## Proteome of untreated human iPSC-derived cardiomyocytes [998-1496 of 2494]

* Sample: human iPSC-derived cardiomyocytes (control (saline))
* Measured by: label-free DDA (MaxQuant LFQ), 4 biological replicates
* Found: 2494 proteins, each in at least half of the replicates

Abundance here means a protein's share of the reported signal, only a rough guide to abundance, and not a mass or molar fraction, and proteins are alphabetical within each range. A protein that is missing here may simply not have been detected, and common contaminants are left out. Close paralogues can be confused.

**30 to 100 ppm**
* AAK1
* AASDHPPT
* ABAT
* ABCF1
* ABHD10
* ABR
* ACAD8
* ACAD9
* ACBD3
* ACOT7
* ACP1
* ACP2
* ACSF2
* ACSL3
* ACTA1
* ACTA2/ACTG2
* ACTL6A
* ACYP1
* ADRM1
* AFDN
* AGK
* AGPS
* AIMP2
* AK4
* AKR7A2
* ALAD
* ALCAM
* ANKFY1
* ANKRD1
* ANP32E
* AP1B1
* AP1M1
* AP2S1
* AP3B1
* AP3D1
* API5
* APMAP
* APOOL
* ARL1
* ARL8A
* ARL8B
* ARMT1
* ARPC5
* ARPC5L
* ARVCF
* ATAD1
* ATP1A3
* ATP1B3
* ATP5MJ
* ATP6V1B2
* ATP6V1E1
* ATP6V1H
* ATXN10
* BAG2
* BAG6
* BCKDHA
* BCLAF1
* BDH1
* BLVRB
* BOLA2
* BPNT1
* BUB3
* CACNA2D1
* CAD
* CALD1
* CARHSP1
* CCDC6
* CDV3
* CELF2
* CHD4
* CHORDC1
* CHTOP
* CMAS
* CMPK1
* CNN2
* COL6A1
* COPG2
* COPS3
* COPS7A
* CORO1B
* COX5B
* COX7A2L
* CPOX
* CPSF6
* CRKL
* CRYZ
* CSNK1A1
* CTBP1
* CTNNA3
* CTPS1
* CTSZ
* CUL1
* CUL2
* CUL3
* CUL5
* CYFIP1
* CYRIB
* CZIB
* DAG1
* DAP3
* DBNL
* DBT
* DCTN2
* DCTN4
* DCXR
* DDAH2
* DDX46
* DEK
* DGLUCY
* DNAJA1
* DNAJA2
* DNAJB11
* DNAJC11
* DNAJC13
* DNPEP
* ECHDC1
* ECPAS
* EDC4
* EDF1
* EEF1E1
* EIF1
* EIF1AX/EIF1AY
* EIF2B1
* EIF2B3
* EIF2B4
* EIF2S2
* EIF3H
* EIF3K
* EIF4E
* EIF4G2
* EIF6
* EMC1
* EMD
* ENDOG
* ERC1
* ERGIC1
* ERO1A
* ETFDH
* EXOC1
* EXOC4
* EXOC7
* FAM98B
* FARP1
* FDXR
* FECH
* FILIP1
* FIS1
* FKBP8
* FLII
* FLNB
* FN3K
* FNTA
* FUBP3
* FXR2
* GALM
* GBF1
* GCDH
* GFUS
* GLG1
* GMPS
* GNAS
* GNB1
* GNG12
* GPC1
* GPD2
* GPS1
* GPX4
* GRB2
* GSPT1
* GSTT1
* GSTZ1
* GTPBP1
* H1-10
* H1-2
* HACD3
* HAGH
* HCFC1
* HDAC2
* HDHD2
* HDHD5
* HEXA
* HEXB
* HMGB3
* HMGCS1
* HNRNPUL1
* HP1BP3
* HPRT1
* HSDL1
* IDE
* IGF2R
* IPO9
* IST1
* ITGB1BP2
* IVD
* JPH2
* KLC1
* KLHL41
* KPNA2
* KPNA3
* KPNA4
* LACTB
* LAMA2
* LAMB2
* LAMP1
* LAMTOR1
* LAMTOR3
* LANCL1
* LASP1
* LMAN1
* LMOD1
* LNPEP
* LRPAP1
* LSM2
* LSS
* LUC7L2
* LYPLA1
* MAGOHB
* MANF
* MAP2K2
* MAP3K20
* MAPK14
* MAPKAPK2
* MAT2B
* MCM3
* MCM4
* MCM6
* MCM7
* MCTS1/MCTS2
* MDK
* MESD
* MFF
* MGST1
* MICOS13
* MMUT
* MPC2
* MPST
* MRPL15
* MRPL24
* MRPL37
* MRPL4
* MRPL45
* MRPL49
* MRPS17
* MRPS23
* MRPS28
* MRPS31
* MRPS35
* MRPS7
* MRPS9
* MT-ND5
* MTDH
* MTX2
* MYDGF
* MYG1
* MYL6
* MYO18B
* MYOF
* NAA10
* NAA15
* NAPA
* NASP
* NDUFA2
* NDUFA5
* NDUFAF4
* NDUFB3
* NDUFB5
* NDUFS5
* NDUFS6
* NDUFS7
* NEK7
* NEK9
* NID1
* NID2
* NIPSNAP3B
* NIT1
* NMT1
* NOMO1
* NPLOC4
* NRAS
* NTPCR
* NUDC
* NUMA1
* NUP93
* NUTF2
* OCIAD1
* OXSR1
* PABPN1
* PACS1
* PACSIN2
* PAFAH1B3
* PAIP1
* PANK4
* PCCA
* PCCB
* PCNA
* PCYT1A/PCYT1B
* PDCD10
* PDXK
* PFDN2
* PFN2
* PGLS
* PGM2
* PGM3
* PGP
* PICALM
* PITPNB
* PITRM1
* PLAA
* PLEKHA7
* PLOD1
* PLPBP
* PMVK
* PNP
* PON2
* POPDC2
* PPCS
* PPFIBP1
* PPIC
* PPIL1
* PPP1R12A
* PPP2R5A
* PPP2R5D
* PPP6C
* PRKAA2
* PRKACB
* PRMT5
* PRPF31
* PRPS1/PRPS2
* PRPSAP2
* PRRC1
* PRUNE1
* PSAT1
* PSMB2
* PSMD10
* PSME3
* PSPC1
* PTBP2
* PTGES3
* PTGR1
* PTPA
* PTPN1
* PTPN11
* RAB10
* RAB5A
* RAB5B
* RAD23B
* RALA
* RANBP1
* RANGAP1
* RAP1GDS1
* RBBP4
* RBM14
* RBM24
* RBM39
* RBM4/RBM4B
* RBM8A
* RBPMS2
* RCC1
* RCN1
* RCN2
* REXO2
* RFTN1
* RHOC
* RIC8A
* RMDN1
* RNPEP
* RPA1
* RPL28
* RPL32
* RPL37A
* RPS23
* RRAS
* RRBP1
* RSL1D1
* RTCA
* S100A10
* S100A13
* SACM1L
* SAFB
* SARNP
* SBDS
* SCP2
* SCRN1
* SDCBP
* SEC23IP
* SEC24C
* SELENBP1
* SEPHS1
* SEPTIN10
* SEPTIN5
* SEPTIN8
* SERBP1
* SERPINB1
* SERPINB9
* SF1
* SF3A1
* SF3A3
* SFXN3
* SH3BGR
* SH3BGRL
* SKIC8
* SLC25A1
* SLK
* SMARCC2
* SNRNP70
* SNRPA1
* SNRPD2
* SNRPE
* SNRPG/SNRPGP15
* SNU13
* SNX1
* SNX12
* SNX3
* SPCS2
* SPRYD4
* SRM
* SRP54
* SRP68
* SRP72
* SRPRB
* SRRM2
* SRSF5
* SSR1
* SSR4
* SSRP1
* STK26
* STRN3
* STT3A
* STT3B
* STX7
* STYXL2
* SUGP2
* SUGT1
* SUPT16H
* SUPT5H
* SURF4
* TACO1
* TAF15
* TAGLN2
* TARDBP
* TBCD
* TES
* TFAM
* TFRC
* THBS1
* THOP1
* THRAP3
* TIGAR
* TIMM50
* TIPRL
* TMED2
* TMED7
* TMED9
* TMEM263
* TMEM43
* TMX3
* TOM1
* TOM1L2
* TOMM40
* TOP1
* TPM3
* TPR
* TRIM54
* TRIOBP
* TRMT10C
* TSFM
* TSG101
* TSNAX
* TST
* TWF2
* U2AF1/U2AF1L4
* U2AF2
* UBA2
* UBA3
* UBA5
* UBA6
* UBE2I
* UBE2K
* UBE2M
* UFD1
* UFL1
* UPF1
* UROD
* USP13
* USP7
* USP9X
* VAMP3
* VAPB
* VASP
* VBP1
* VPS29
* VTA1
* VWA5A
* WDR77
* XPNPEP3
* XPO7
* YBX3
* YKT6
* ZFR